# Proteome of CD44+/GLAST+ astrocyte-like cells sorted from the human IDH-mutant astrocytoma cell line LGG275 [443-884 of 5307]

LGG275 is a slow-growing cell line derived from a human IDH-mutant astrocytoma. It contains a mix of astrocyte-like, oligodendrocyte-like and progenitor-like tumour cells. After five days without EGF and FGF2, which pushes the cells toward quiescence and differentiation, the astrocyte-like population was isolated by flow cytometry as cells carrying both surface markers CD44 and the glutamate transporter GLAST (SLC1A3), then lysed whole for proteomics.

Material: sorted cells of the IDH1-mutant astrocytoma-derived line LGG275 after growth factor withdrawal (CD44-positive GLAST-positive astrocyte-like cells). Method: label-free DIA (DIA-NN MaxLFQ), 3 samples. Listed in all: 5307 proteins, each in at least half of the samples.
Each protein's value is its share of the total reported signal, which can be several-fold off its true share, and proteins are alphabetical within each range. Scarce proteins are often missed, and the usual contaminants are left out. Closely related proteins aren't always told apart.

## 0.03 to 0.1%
ACTR1A, Alpha-centractin [P61163]
FKBP2, Peptidyl-prolyl cis-trans isomerase FKBP2 [P26885]
MT-CO2, Cytochrome c oxidase subunit 2 [P00403]
RPL13A, Large ribosomal subunit protein uL13 [P40429]

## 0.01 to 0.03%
AARS1, Alanine--tRNA ligase, cytoplasmic [P49588]
ABHD10, Palmitoyl-protein thioesterase ABHD10, mitochondrial [Q9NUJ1]
ACAT1, Acetyl-CoA acetyltransferase, mitochondrial [P24752]
ACAT2, Acetyl-CoA acetyltransferase, cytosolic [Q9BWD1]
ACLY, ATP-citrate synthase [P53396]
ACOT13, Acyl-coenzyme A thioesterase 13 [Q9NPJ3]
ACTR2, Actin-related protein 2 [P61160]
ACTR3, Actin-related protein 3 [P61158]
ADD1, Alpha-adducin [P35611]
ADD3, Gamma-adducin [Q9UEY8]
ADH5, Alcohol dehydrogenase class-3 [P11766]
AGK, Acylglycerol kinase, mitochondrial [Q53H12]
AHCYL2, Adenosylhomocysteinase 3 [Q96HN2]
AHNAK, Neuroblast differentiation-associated protein AHNAK [Q09666]
AIFM1, Apoptosis-inducing factor 1, mitochondrial [O95831]
AK2, Adenylate kinase 2, mitochondrial [P54819]
ALDH2, Aldehyde dehydrogenase, mitochondrial [P05091]
ALDH3A2, Aldehyde dehydrogenase family 3 member A2 [P51648]
ALDH9A1, 4-trimethylaminobutyraldehyde dehydrogenase [P49189]
ANXA2, Annexin A2 [P07355]
ANXA6, Annexin A6 [P08133]
AP2A2, AP-2 complex subunit alpha-2 [O94973]
AP2B1, AP-2 complex subunit beta [P63010]
AP2M1, AP-2 complex subunit mu [Q96CW1]
AP2S1, AP-2 complex subunit sigma [P53680]
APEX1, DNA repair nuclease/redox regulator APEX1 [P27695]
APOE, Apolipoprotein E [P02649]
APOO, MICOS complex subunit MIC26 [Q9BUR5]
APPL2, DCC-interacting protein 13-beta [Q8NEU8]
APRT, Adenine phosphoribosyltransferase [P07741]
ARL8B, ADP-ribosylation factor-like protein 8B [Q9NVJ2]
ARPC1A, Actin-related protein 2/3 complex subunit 1A [Q92747]
ARPC3, Actin-related protein 2/3 complex subunit 3 [O15145]
ARPC5, Actin-related protein 2/3 complex subunit 5 [O15511]
ATL3, Atlastin-3 [Q6DD88]
ATOX1, Copper transport protein ATOX1 [O00244]
ATP13A1, Endoplasmic reticulum transmembrane helix translocase [Q9HD20]
ATP1A1, Sodium/potassium-transporting ATPase subunit alpha-1 [P05023]
ATP2A2, Sarcoplasmic/endoplasmic reticulum calcium ATPase 2 [P16615]
ATP5F1D, ATP synthase F(1) complex subunit delta, mitochondrial [P30049]
ATP5ME, ATP synthase F(0) complex subunit e, mitochondrial [P56385]
ATP5MJ, ATP synthase F(0) complex subunit j, mitochondrial [P56378]
ATP5MK, ATP synthase F(0) complex subunit k, mitochondrial [Q96IX5]
ATP5PD, ATP synthase peripheral stalk subunit d, mitochondrial [O75947]
BAG6, Large proline-rich protein BAG6 [P46379]
BAIAP2, BAR/IMD domain-containing adapter protein 2 [Q9UQB8]
BCAN, Brevican core protein [Q96GW7]
BCAP31, B-cell receptor-associated protein 31 [P51572]
BCLAF1, Bcl-2-associated transcription factor 1 [Q9NYF8]
BDH2, Dehydrogenase/reductase SDR family member 6 [Q9BUT1]
BLVRA, Biliverdin reductase A [P53004]
BLVRB, Flavin reductase (NADPH) [P30043]
BROX, BRO1 domain-containing protein BROX [Q5VW32]
BSG, Basigin [P35613]
C11orf68, UPF0696 protein C11orf68 [Q9H3H3]
CA8, Carbonic anhydrase-related protein [P35219]
CAB39, Calcium-binding protein 39 [Q9Y376]
CALD1, Caldesmon [Q05682]
CAND1, Cullin-associated NEDD8-dissociated protein 1 [Q86VP6]
CAPN1, Calpain-1 catalytic subunit [P07384]
CAPNS1, Calpain small subunit 1 [P04632]
CASK, Peripheral plasma membrane protein CASK [O14936]
CBS, Cystathionine beta-synthase [P35520]
CBX3, Chromobox protein homolog 3 [Q13185]
CCAR2, Cell cycle and apoptosis regulator protein 2 [Q8N163]
CCT5, T-complex protein 1 subunit epsilon [P48643]
CCT6A, T-complex protein 1 subunit zeta [P40227]
CCT7, T-complex protein 1 subunit eta [Q99832]
CD59, CD59 glycoprotein [P13987]
CD63, CD63 antigen [P08962]
CD81, CD81 antigen [P60033]
CHCHD3, MICOS complex subunit MIC19 [Q9NX63]
CLTA, Clathrin light chain A [P09496]
CNDP2, Cytosolic non-specific dipeptidase [Q96KP4]
CNN3, Calponin-3 [Q15417]
CNP, 2',3'-cyclic-nucleotide 3'-phosphodiesterase [P09543]
COMT, Catechol O-methyltransferase [P21964]
COPS2, COP9 signalosome complex subunit 2 [P61201]
CORO1B, Coronin-1B [Q9BR76]
COX6C, Cytochrome c oxidase subunit 6C [P09669]
CPNE3, Copine-3 [O75131]
CRKL, Crk-like protein [P46109]
CRYAB, Alpha-crystallin B chain [P02511]
CTNNB1, Catenin beta-1 [P35222]
CTNND1, Catenin delta-1 [O60716]
CTSB, Cathepsin B [P07858]
CYB5B, Cytochrome b5 type B [O43169]
CYFIP1, Cytoplasmic FMR1-interacting protein 1 [Q7L576]
DCLK1, Serine/threonine-protein kinase DCLK1 [O15075]
DCLK2, Serine/threonine-protein kinase DCLK2 [Q8N568]
DCTN2, Dynactin subunit 2 [Q13561]
DCUN1D4, DCN1-like protein 4 [Q92564]
DDAH2, Putative hydrolase DDAH2 [O95865]
DDB1, DNA damage-binding protein 1 [Q16531]
DDX3X, ATP-dependent RNA helicase DDX3X [O00571]
DDX46, Probable ATP-dependent RNA helicase DDX46 [Q7L014]
DDX5, Probable ATP-dependent RNA helicase DDX5 [P17844]
DDX6, Probable ATP-dependent RNA helicase DDX6 [P26196]
DERA, Deoxyribose-phosphate aldolase [Q9Y315]
DERPC, Decreased expression in renal and prostate cancer protein [P0CG12]
DGLUCY, D-glutamate cyclase, mitochondrial [Q7Z3D6]
DHCR7, 7-dehydrocholesterol reductase [Q9UBM7]
DHX15, ATP-dependent RNA helicase DHX15 [O43143]
DIABLO, Diablo IAP-binding mitochondrial protein [Q9NR28]
DLAT, Dihydrolipoyllysine-residue acetyltransferase component of pyruvate dehydrogenase complex, mitochondrial [P10515]
DNAJC19, Mitochondrial import inner membrane translocase subunit TIM14 [Q96DA6]
DPY19L1, Protein C-mannosyl-transferase DPY19L1 [Q2PZI1]
DTYMK, Thymidylate kinase [P23919]
DYNC1H1, Cytoplasmic dynein 1 heavy chain 1 [Q14204]
DYNC1LI2, Cytoplasmic dynein 1 light intermediate chain 2 [O43237]
DYNLL1, Dynein light chain 1, cytoplasmic [P63167]
DYNLL2, Dynein light chain 2, cytoplasmic [Q96FJ2]
ECI1, Enoyl-CoA delta isomerase 1, mitochondrial [P42126]
ECI2, Enoyl-CoA delta isomerase 2 [O75521]
EFTUD2, 116 kDa U5 small nuclear ribonucleoprotein component [Q15029]
EGFR, Epidermal growth factor receptor [P00533]
EIF3M, Eukaryotic translation initiation factor 3 subunit M [Q7L2H7]
EIF4A2, Eukaryotic initiation factor 4A-II [Q14240]
EIF4H, Eukaryotic translation initiation factor 4H [Q15056]
EIF6, Eukaryotic translation initiation factor 6 [P56537]
ENAH, Protein enabled homolog [Q8N8S7]
ENO2, Gamma-enolase [P09104]
EPHA3, Ephrin type-A receptor 3 [P29320]
EPRS1, Bifunctional glutamate/proline--tRNA ligase [P07814]
ERH, Enhancer of rudimentary homolog [P84090]
ERLIN2, Erlin-2 [O94905]
ESD, S-formylglutathione hydrolase [P10768]
EWSR1, RNA-binding protein EWS [Q01844]
FAM98B, Protein FAM98B [Q52LJ0]
FASN, Fatty acid synthase [P49327]
FH, Fumarate hydratase, mitochondrial [P07954]
FIS1, Mitochondrial fission 1 protein [Q9Y3D6]
FKBP3, Peptidyl-prolyl cis-trans isomerase FKBP3 [Q00688]
FLNC, Filamin-C [Q14315]
FLOT1, Flotillin-1 [O75955]
FLOT2, Flotillin-2 [Q14254]
FTH1, Ferritin heavy chain [P02794]
FUBP3, Far upstream element-binding protein 3 [Q96I24]
FYN, Tyrosine-protein kinase Fyn [P06241]
G6PD, Glucose-6-phosphate 1-dehydrogenase [P11413]
GAA, Lysosomal alpha-glucosidase [P10253]
GABARAPL2, Gamma-aminobutyric acid receptor-associated protein-like 2 [P60520]
GART, Trifunctional purine biosynthetic protein adenosine-3 [P22102]
GATM, Glycine amidinotransferase, mitochondrial [P50440]
GCSH, Glycine cleavage system H protein, mitochondrial [P23434]
GET3, ATPase GET3 [O43681]
GLO1, Lactoylglutathione lyase [Q04760]
GLOD4, Glyoxalase domain-containing protein 4 [Q9HC38]
GLUL, Glutamine synthetase [P15104]
GM2A, Ganglioside GM2 activator [P17900]
GNAO1, Guanine nucleotide-binding protein G(o) subunit alpha [P09471]
GNB1, Guanine nucleotide-binding protein G(I)/G(S)/G(T) subunit beta-1 [P62873]
GNG12, Guanine nucleotide-binding protein G(I)/G(S)/G(O) subunit gamma-12 [Q9UBI6]
GNS, N-acetylglucosamine-6-sulfatase [P15586]
GPD2, Glycerol-3-phosphate dehydrogenase, mitochondrial [P43304]
GPM6A, Neuronal membrane glycoprotein M6-a [P51674]
GPM6B, Neuronal membrane glycoprotein M6-b [Q13491]
GRHPR, Glyoxylate reductase/hydroxypyruvate reductase [Q9UBQ7]
GSR, Glutathione reductase, mitochondrial [P00390]
GSTK1, Glutathione S-transferase kappa 1 [Q9Y2Q3]
GSTM2, Glutathione S-transferase Mu 2 [P28161]
GTF2I, General transcription factor II-I [P78347]
GYG1, Glycogenin-1 [P46976]
H1-10, Histone H1.10 [Q92522]
H1-4, Histone H1.4 [P10412]
HADH, Hydroxyacyl-coenzyme A dehydrogenase, mitochondrial [Q16836]
HDGF, Hepatoma-derived growth factor [P51858]
HDGFL2, Hepatoma-derived growth factor-related protein 2 [Q7Z4V5]
HEATR1, HEAT repeat-containing protein 1 [Q9H583]
HK1, Hexokinase-1 [P19367]
HM13, Signal peptide peptidase [Q8TCT9]
HMGA1, High mobility group protein HMG-I/HMG-Y [P17096]
HMGB2, High mobility group protein B2 [P26583]
HMGN1, Non-histone chromosomal protein HMG-14 [P05114]
HMGN2, Non-histone chromosomal protein HMG-17 [P05204]
HNRNPAB, Heterogeneous nuclear ribonucleoprotein A/B [Q99729]
HNRNPH2, Heterogeneous nuclear ribonucleoprotein H2 [P55795]
HNRNPUL1, Heterogeneous nuclear ribonucleoprotein U-like protein 1 [Q9BUJ2]
HSD17B12, Very-long-chain 3-oxoacyl-CoA reductase [Q53GQ0]
HSD17B4, Peroxisomal multifunctional enzyme type 2 [P51659]
HSPA4, Heat shock 70 kDa protein 4 [P34932]
HSPB1, Heat shock protein beta-1 [P04792]
HYOU1, Hypoxia up-regulated protein 1 [Q9Y4L1]
IDH3A, Isocitrate dehydrogenase [NAD] subunit alpha, mitochondrial [P50213]
IGF2BP2, Insulin-like growth factor 2 mRNA-binding protein 2 [Q9Y6M1]
IQGAP2, Ras GTPase-activating-like protein IQGAP2 [Q13576]
IVD, Isovaleryl-CoA dehydrogenase, mitochondrial [P26440]
KDM4B, Lysine-specific demethylase 4B [O94953]
KHDRBS3, KH domain-containing, RNA-binding, signal transduction-associated protein 3 [O75525]
KPNB1, Importin subunit beta-1 [Q14974]
KTN1, Kinectin [Q86UP2]
LAMP1, Lysosome-associated membrane glycoprotein 1 [P11279]
LAP3, Cytosol aminopeptidase [P28838]
LETM1, Mitochondrial proton/calcium exchanger protein [O95202]
LMAN1, Protein ERGIC-53 [P49257]
LMAN2, Vesicular integral-membrane protein VIP36 [Q12907]
LONP1, Lon protease homolog, mitochondrial [P36776]
LRRC59, Leucine-rich repeat-containing protein 59 [Q96AG4]
MAGOH/MAGOHB, Protein mago nashi homolog [P61326]
MAN2B1, Lysosomal alpha-mannosidase [O00754]
MAP4, Microtubule-associated protein 4 [P27816]
MAPT, Microtubule-associated protein tau [P10636]
MAT2A, S-adenosylmethionine synthase isoform type-2 [P31153]
MCTS1, Malignant T-cell-amplified sequence 1 [Q9ULC4]
MGST3, Glutathione S-transferase 3, mitochondrial [O14880]
MPDU1, Mannose-P-dolichol utilization defect 1 protein [O75352]
MRE11, Double-strand break repair protein MRE11 [P49959]
MSI2, RNA-binding protein Musashi homolog 2 [Q96DH6]
MTPN, Myotrophin [P58546]
MYDGF, Myeloid-derived growth factor [Q969H8]
MYEF2, Myelin expression factor 2 [Q9P2K5]
MYH10, Myosin-10 [P35580]
MYL6, Myosin light polypeptide 6 [P60660]
NACA, Nascent polypeptide-associated complex subunit alpha, muscle-specific form [E9PAV3]
NADK2, NAD kinase 2, mitochondrial [Q4G0N4]
NANS, N-acetylneuraminate-9-phosphate synthase [Q9NR45]
NAP1L1, Nucleosome assembly protein 1-like 1 [P55209]
NAP1L4, Nucleosome assembly protein 1-like 4 [Q99733]
NARS1, Asparagine--tRNA ligase, cytoplasmic [O43776]
NCALD, Neurocalcin-delta [P61601]
NCAM1, Neural cell adhesion molecule 1 [P13591]
NCKAP1, Nck-associated protein 1 [Q9Y2A7]
NDRG2, Protein NDRG2 [Q9UN36]
NDUFB4, NADH dehydrogenase [ubiquinone] 1 beta subcomplex subunit 4 [O95168]
NEDD8, Ubiquitin-like protein NEDD8 [Q15843]
NHLRC2, NHL repeat-containing protein 2 [Q8NBF2]
NPC2, NPC intracellular cholesterol transporter 2 [P61916]
NPEPPS, Puromycin-sensitive aminopeptidase [P55786]
NUCB2, Nucleobindin-2 [P80303]
NUCKS1, Nuclear ubiquitous casein and cyclin-dependent kinase substrate 1 [Q9H1E3]
NUDT21, Cleavage and polyadenylation specificity factor subunit 5 [O43809]
NUDT5, ADP-sugar pyrophosphatase [Q9UKK9]
NUMA1, Nuclear mitotic apparatus protein 1 [Q14980]
NUTF2, Nuclear transport factor 2 [P61970]
OLA1, Obg-like ATPase 1 [Q9NTK5]
OSTC, Oligosaccharyltransferase complex subunit OSTC [Q9NRP0]
OTUB1, Ubiquitin thioesterase OTUB1 [Q96FW1]
PABPC1, Polyadenylate-binding protein 1 [P11940]
PAFAH1B1, Platelet-activating factor acetylhydrolase IB subunit beta [P43034]
PAFAH1B2, Platelet-activating factor acetylhydrolase IB subunit alpha2 [P68402]
PAFAH1B3, Platelet-activating factor acetylhydrolase IB subunit alpha1 [Q15102]
PAICS, Bifunctional phosphoribosylaminoimidazole carboxylase/phosphoribosylaminoimidazole succinocarboxamide synthetase [P22234]
PARP1, Poly [ADP-ribose] polymerase 1 [P09874]
PCMT1, Protein-L-isoaspartate(D-aspartate) O-methyltransferase [P22061]
PDAP1, 28 kDa heat- and acid-stable phosphoprotein [Q13442]
PDCD6, Programmed cell death protein 6 [O75340]
PDE12, 2',5'-phosphodiesterase 12 [Q6L8Q7]
PDHB, Pyruvate dehydrogenase E1 component subunit beta, mitochondrial [P11177]
PFKL, ATP-dependent 6-phosphofructokinase, liver type [P17858]
PFKM, ATP-dependent 6-phosphofructokinase, muscle type [P08237]
PGAM5, Serine/threonine-protein phosphatase PGAM5, mitochondrial [Q96HS1]
PGLS, 6-phosphogluconolactonase [O95336]
PGRMC2, Membrane-associated progesterone receptor component 2 [O15173]
PHPT1, 14 kDa phosphohistidine phosphatase [Q9NRX4]
PHYKPL, 5-phosphohydroxy-L-lysine phospho-lyase [Q8IUZ5]
PITPNA, Phosphatidylinositol transfer protein alpha isoform [Q00169]
PLP1, Myelin proteolipid protein [P60201]
PLPP3, Phospholipid phosphatase 3 [O14495]
PLS3, Plastin-3 [P13797]
PMPCA, Mitochondrial-processing peptidase subunit alpha [Q10713]
POLR2A, DNA-directed RNA polymerase II subunit RPB1 [P24928]
POR, NADPH--cytochrome P450 reductase [P16435]
PPA2, Inorganic pyrophosphatase 2, mitochondrial [Q9H2U2]
PPP1CB, Serine/threonine-protein phosphatase PP1-beta catalytic subunit [P62140]
PPP2CA, Serine/threonine-protein phosphatase 2A catalytic subunit alpha isoform [P67775]
PRAF2, PRA1 family protein 2 [O60831]
PRDX4, Peroxiredoxin-4 [Q13162]
PRKCA, Protein kinase C alpha type [P17252]
PRKDC, DNA-dependent protein kinase catalytic subunit [P78527]
PRMT1, Protein arginine N-methyltransferase 1 [Q99873]
PRPF19, Pre-mRNA-processing factor 19 [Q9UMS4]
PSIP1, PC4 and SFRS1-interacting protein [O75475]
PSMA2, Proteasome subunit alpha type-2 [P25787]
PSMA3, Proteasome subunit alpha type-3 [P25788]
PSMA4, Proteasome subunit alpha type-4 [P25789]
PSMA5, Proteasome subunit alpha type-5 [P28066]
PSMA7, Proteasome subunit alpha type-7 [O14818]
PSMB1, Proteasome subunit beta type-1 [P20618]
PSMB2, Proteasome subunit beta type-2 [P49721]
PSMB3, Proteasome subunit beta type-3 [P49720]
PSMB4, Proteasome subunit beta type-4 [P28070]
PSMB6, Proteasome subunit beta type-6 [P28072]
PSMC1, 26S proteasome regulatory subunit 4 [P62191]
PSMC2, 26S proteasome regulatory subunit 7 [P35998]
PSMC4, 26S proteasome regulatory subunit 6B [P43686]
PSMC5, 26S proteasome regulatory subunit 8 [P62195]
PSMD11, 26S proteasome non-ATPase regulatory subunit 11 [O00231]
PSMD6, 26S proteasome non-ATPase regulatory subunit 6 [Q15008]
PSMD8, 26S proteasome non-ATPase regulatory subunit 8 [P48556]
PSME1, Proteasome activator complex subunit 1 [Q06323]
PSPH, Phosphoserine phosphatase [P78330]
PTPA, Serine/threonine-protein phosphatase 2A activator [Q15257]
PTPN11, Tyrosine-protein phosphatase non-receptor type 11 [Q06124]
QDPR, Dihydropteridine reductase [P09417]
RAB10, Ras-related protein Rab-10 [P61026]
RAB14, Ras-related protein Rab-14 [P61106]
RAB18, Ras-related protein Rab-18 [Q9NP72]
RAB1B, Ras-related protein Rab-1B [Q9H0U4]
RAB2A, Ras-related protein Rab-2A [P61019]
RAB8B, Ras-related protein Rab-8B [Q92930]
RAD23B, UV excision repair protein RAD23 homolog B [P54727]
RALA, Ras-related protein Ral-A [P11233]
RANBP1, Ran-specific GTPase-activating protein [P43487]
RAP1B, Ras-related protein Rap-1b [P61224]
RAP1GDS1, Rap1 GTPase-GDP dissociation stimulator 1 [P52306]
RBBP4, Histone-binding protein RBBP4 [Q09028]
RBM14, RNA-binding protein 14 [Q96PK6]
RCN1, Reticulocalbin-1 [Q15293]
RCN2, Reticulocalbin-2 [Q14257]
RDX, Radixin [P35241]
REEP2, Receptor expression-enhancing protein 2 [Q9BRK0]
REEP5, Receptor expression-enhancing protein 5 [Q00765]
RHOC, Rho-related GTP-binding protein RhoC [P08134]
RIDA, 2-iminobutanoate/2-iminopropanoate deaminase [P52758]
RNH1, Ribonuclease inhibitor [P13489]
RO60, RNA-binding protein RO60 [P10155]
RPA1, Replication protein A 70 kDa DNA-binding subunit [P27694]
RPL15, Large ribosomal subunit protein eL15 [P61313]
RPL26, Large ribosomal subunit protein uL24 [P61254]
RPL32, Large ribosomal subunit protein eL32 [P62910]
RPL35A, Large ribosomal subunit protein eL33 [P18077]
RPL9, Large ribosomal subunit protein uL6 [P32969]
RPN2, Dolichyl-diphosphooligosaccharide--protein glycosyltransferase subunit 2 [P04844]
RPS15, Small ribosomal subunit protein uS19 [P62841]
RPS17, Small ribosomal subunit protein eS17 [P08708]
RPS21, Small ribosomal subunit protein eS21 [P63220]
RPS24, Small ribosomal subunit protein eS24 [P62847]
RPS27, Small ribosomal subunit protein eS27 [P42677]
RPS5, Small ribosomal subunit protein uS7 [P46782]
RPS7, Small ribosomal subunit protein eS7 [P62081]
RPUSD3, Mitochondrial mRNA pseudouridine synthase RPUSD3 [Q6P087]
RSL1D1, Ribosomal L1 domain-containing protein 1 [O76021]
RTCB, RNA-splicing ligase RtcB homolog [Q9Y3I0]
RTRAF, RNA transcription, translation and transport factor protein [Q9Y224]
RUFY3, Protein RUFY3 [Q7L099]
RUVBL1, RuvB-like 1 [Q9Y265]
RUVBL2, RuvB-like 2 [Q9Y230]
S100A6, Protein S100-A6 [P06703]
SAFB, Scaffold attachment factor B1 [Q15424]
SAMM50, Sorting and assembly machinery component 50 homolog [Q9Y512]
SAR1A, Small COPII coat GTPase SAR1A [Q9NR31]
SARNP, SAP domain-containing ribonucleoprotein [P82979]
SBDS, Ribosome maturation protein SBDS [Q9Y3A5]
SCCPDH, Saccharopine dehydrogenase-like oxidoreductase [Q8NBX0]
SCD5, Stearoyl-CoA desaturase 5 [Q86SK9]
SCFD1, Sec1 family domain-containing protein 1 [Q8WVM8]
SEC11A, Signal peptidase complex catalytic subunit SEC11A [P67812]
SEC22B, Vesicle-trafficking protein SEC22b [O75396]
SEC23A, Protein transport protein Sec23A [Q15436]
SEC61A1, Protein transport protein Sec61 subunit alpha isoform 1 [P61619]
SF3A3, Splicing factor 3A subunit 3 [Q12874]
SF3B2, Splicing factor 3B subunit 2 [Q13435]
SF3B3, Splicing factor 3B subunit 3 [Q15393]
SFXN1, Sideroflexin-1 [Q9H9B4]
SFXN3, Sideroflexin-3 [Q9BWM7]
SH3BGRL, Adapter SH3BGRL [O75368]
SH3BGRL3, SH3 domain-binding glutamic acid-rich-like protein 3 [Q9H299]
SKIC3, Superkiller complex protein 3 [Q6PGP7]
SLC25A12, Electrogenic aspartate/glutamate antiporter SLC25A12, mitochondrial [O75746]
SLC25A22, Mitochondrial glutamate carrier 1 [Q9H936]
SLC25A23, Mitochondrial adenyl nucleotide antiporter SLC25A23 [Q9BV35]
SLC4A4, Electrogenic sodium bicarbonate cotransporter 1 [Q9Y6R1]
SMC3, Structural maintenance of chromosomes protein 3 [Q9UQE7]
SMU1, WD40 repeat-containing protein SMU1 [Q2TAY7]
SND1, Staphylococcal nuclease domain-containing protein 1 [Q7KZF4]
SNRPA, U1 small nuclear ribonucleoprotein A [P09012]
SNRPE, Small nuclear ribonucleoprotein E [P62304]
SNU13, NHP2-like protein 1 [P55769]
SNX3, Sorting nexin-3 [O60493]
SNX4, Sorting nexin-4 [O95219]
SOD2, Superoxide dismutase [Mn], mitochondrial [P04179]
SPTAN1, Spectrin alpha chain, non-erythrocytic 1 [Q13813]
SPTBN1, Spectrin beta chain, non-erythrocytic 1 [Q01082]
SRP14, Signal recognition particle 14 kDa protein [P37108]
SRP72, Signal recognition particle subunit SRP72 [O76094]
SRP9, Signal recognition particle 9 kDa protein [P49458]
SRRT, Serrate RNA effector molecule homolog [Q9BXP5]
SRSF9, Serine/arginine-rich splicing factor 9 [Q13242]
SSR1, Translocon-associated protein subunit alpha [P43307]
SSR4, Translocon-associated protein subunit delta [P51571]
STAU1, Double-stranded RNA-binding protein Staufen homolog 1 [O95793]
STOML2, Stomatin-like protein 2, mitochondrial [Q9UJZ1]
STX1B, Syntaxin-1B [P61266]
STX8, Syntaxin-8 [Q9UNK0]
SUCLA2, Succinate--CoA ligase [ADP-forming] subunit beta, mitochondrial [Q9P2R7]
SUCLG2, Succinate--CoA ligase [GDP-forming] subunit beta, mitochondrial [Q96I99]
SURF4, Surfeit locus protein 4 [O15260]
SYNM, Synemin [O15061]
SYPL1, Synaptophysin-like protein 1 [Q16563]
TARDBP, TAR DNA-binding protein 43 [Q13148]
TBCB, Tubulin-folding cofactor B [Q99426]
TECR, Very-long-chain enoyl-CoA reductase [Q9NZ01]
TFG, Protein TFG [Q92734]
TJP1, Tight junction protein 1 [Q07157]
TMED2, Transmembrane emp24 domain-containing protein 2 [Q15363]
TMED7, Transmembrane emp24 domain-containing protein 7 [Q9Y3B3]
TMED9, Transmembrane emp24 domain-containing protein 9 [Q9BVK6]
TMEM205, Transmembrane protein 205 [Q6UW68]
TMEM33, Transmembrane protein 33 [P57088]
TMEM43, Transmembrane protein 43 [Q9BTV4]
TMT1A, Thiol S-methyltransferase TMT1A [Q9H8H3]
TMX1, Thioredoxin-related transmembrane protein 1 [Q9H3N1]
TOMM40, Mitochondrial import receptor subunit TOM40 homolog [O96008]
TOP1, DNA topoisomerase 1 [P11387]
TOR1AIP1, Torsin-1A-interacting protein 1 [Q5JTV8]
TPT1, Translationally-controlled tumor protein [P13693]
TRAP1, Heat shock protein 75 kDa, mitochondrial [Q12931]
TSN, Translin [Q15631]
TSPAN3, Tetraspanin-3 [O60637]
TUBAL3, Tubulin alpha chain-like 3 [A6NHL2]
TUBG1, Tubulin gamma-1 chain [P23258]
TXNDC17, Thioredoxin domain-containing protein 17 [Q9BRA2]
TXNRD1, Thioredoxin reductase 1, cytoplasmic [Q16881]
U2AF2, Splicing factor U2AF 65 kDa subunit [P26368]
UBA3, NEDD8-activating enzyme E1 catalytic subunit [Q8TBC4]
UBE2D2, Ubiquitin-conjugating enzyme E2 D2 [P62837]
UBE2I, SUMO-conjugating enzyme UBC9 [P63279]
UBE2K, Ubiquitin-conjugating enzyme E2 K [P61086]
UBE2V1, Ubiquitin-conjugating enzyme E2 variant 1 [Q13404]
UBE2V2, Ubiquitin-conjugating enzyme E2 variant 2 [Q15819]
UGDH, UDP-glucose 6-dehydrogenase [O60701]
UGP2, UTP--glucose-1-phosphate uridylyltransferase [Q16851]
UPF1, Regulator of nonsense transcripts 1 [Q92900]
UQCRB, Cytochrome b-c1 complex subunit 7 [P14927]
UQCRFS1, Cytochrome b-c1 complex subunit Rieske, mitochondrial [P47985]
UQCRH, Cytochrome b-c1 complex subunit 6, mitochondrial [P07919]
UQCRQ, Cytochrome b-c1 complex subunit 8 [O14949]
VAPA, Vesicle-associated membrane protein-associated protein A [Q9P0L0]
VAPB, Vesicle-associated membrane protein-associated protein B/C [O95292]
VCL, Vinculin [P18206]
VPS18, Vacuolar protein sorting-associated protein 18 homolog [Q9P253]
WASF2, Actin-binding protein WASF2 [Q9Y6W5]
WDR1, WD repeat-containing protein 1 [O75083]
XPO1, Exportin-1 [O14980]
YBX1, Y-box-binding protein 1 [P67809]
YIF1A, Protein YIF1A [O95070]
YKT6, Synaptobrevin homolog YKT6 [O15498]
YWHAH, 14-3-3 protein eta [Q04917]